# cDNA FLJ38665 fis, clone HLUNG2003378, highly similar to Rho guanine nucleotide exchange factor 16 (B3KTS4) in Homo sapiens

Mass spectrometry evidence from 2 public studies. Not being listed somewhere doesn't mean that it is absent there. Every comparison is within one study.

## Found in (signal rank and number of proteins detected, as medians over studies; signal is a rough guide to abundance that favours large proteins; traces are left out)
colon organoids [no. 1300 of 3300 (1 study)]
HaCaT cells [no. 3100 of 8400 (1 study)]
RKO cells [no. 3800 of 7400 (1 study)]